# Drosophila melanogaster Dmel\CG4887 (FI21118p1)

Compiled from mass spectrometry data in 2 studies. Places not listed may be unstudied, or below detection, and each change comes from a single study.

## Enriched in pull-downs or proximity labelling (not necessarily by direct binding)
UV crosslinked vs non-crosslinked — oligo-dT polyA+ RNA pull-downs from Drosophila S2 cells — 15× (n=3)
formaldehyde crosslinked vs non-crosslinked — oligo-dT polyA+ RNA pull-downs from Drosophila S2 cells — 11× (n=3)
poly(I:C) vs poly(C) — nucleic acid affinity pull-downs from lysates of Drosophila melanogaster S2 cells — 2.9× (n=4)